**LOC100802469 Coatomer subunit beta in Glycine max**

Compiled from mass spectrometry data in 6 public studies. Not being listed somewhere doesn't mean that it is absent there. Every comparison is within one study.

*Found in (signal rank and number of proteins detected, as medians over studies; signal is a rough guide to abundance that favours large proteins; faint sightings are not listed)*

* root  no. 240 of 5500 (1 study)
* leaf  no. 800 of 1900 (3 studies, 780 to 910)
* radicle  no. 1800 of 3100 (1 study)
* alternative protein food  no. 2900 of 4300 (1 study)